== Targeted negative-mode metabolite panel in untreated human BT-474 breast cancer cells ==

BT-474 is a HER2-amplified human breast carcinoma cell line. Here vehicle-treated cells were grown for 24 h in RPMI-1640 with dialysed serum, and their methanol extracts were measured with a targeted panel of organic acids, amino acids, cofactors and acyl-CoAs by HILIC tandem mass spectrometry in negative mode. These cells are the untreated reference for a study of fatty acid synthase (FASN) inhibitors.

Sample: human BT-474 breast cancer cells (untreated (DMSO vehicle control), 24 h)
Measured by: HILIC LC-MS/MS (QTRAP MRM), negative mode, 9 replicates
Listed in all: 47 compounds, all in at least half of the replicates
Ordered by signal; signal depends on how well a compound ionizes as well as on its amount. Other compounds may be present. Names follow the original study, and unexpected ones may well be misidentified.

Citric acid
Glutamic acid
Malic acid
Aspartic acid
Arginine
NAD+
Glucose
Alanine
Asparagine
Phenylalanine
Taurine
2-Oxoglutaric acid
GSSG
Fumaric acid
myo-Inositol
Butyric acid
NADH
Succinic acid
Pyruvic acid
Coenzyme A
FAD
Lactic acid
Acetyl-CoA
Palmitoleic acid
Cysteine
Propionic acid
Cystine
Palmitoyl-CoA
Oleoyl-CoA
Myristic acid
Stearic acid
Butyryl-CoA
Palmitoleoyl-CoA
Ascorbic acid
Oxaloacetic acid
Folic acid
HMG-CoA
Myristoyl-CoA
Succinyl-CoA
Citrulline
Malonyl-CoA
Propionyl-CoA
NADPH
Uric acid
Lauroyl-CoA
Octanoyl-CoA
Riboflavin

Citric acid, glutamic acid, malic acid and aspartic acid give the strongest signals, which reflects active TCA cycle metabolism and its transamination partners. Ion counts in a targeted assay depend on how well each compound ionizes, so ranks compare signals rather than absolute amounts.